Title: ENSRNOG00000063333 (Small nuclear ribonucleoprotein G), Rattus norvegicus

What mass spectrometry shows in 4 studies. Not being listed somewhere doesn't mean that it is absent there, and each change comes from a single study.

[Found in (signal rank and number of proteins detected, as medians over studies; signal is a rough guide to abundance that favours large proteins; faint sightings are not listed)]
- INS-1E cells | rank 860 of 6300 (2 studies, 810 to 920)
- spinal cord | rank 3200 of 7100 (1 study)

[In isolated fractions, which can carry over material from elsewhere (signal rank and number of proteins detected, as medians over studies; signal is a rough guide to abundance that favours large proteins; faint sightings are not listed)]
- INS-1E cells, nucleus | rank 350 of 9300 (1 study)
- liver, microsomes | rank 490 of 5400 (1 study)
- INS-1E cells, cytoplasm | rank 890 of 6800 (1 study)
- INS-1E cells, membranes | rank 1800 of 9300 (1 study)

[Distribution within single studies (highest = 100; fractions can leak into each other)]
- fractions of INS-1E cells: nucleus 100, cytoplasm 25, whole 19, membranes 7

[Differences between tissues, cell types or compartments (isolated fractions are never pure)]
- membrane fraction vs total lysate — Rattus norvegicus INS-1E cells — 3x lower (n=3)
- nucleus vs total lysate — Rattus norvegicus INS-1E cells — 4.7x higher (n=3)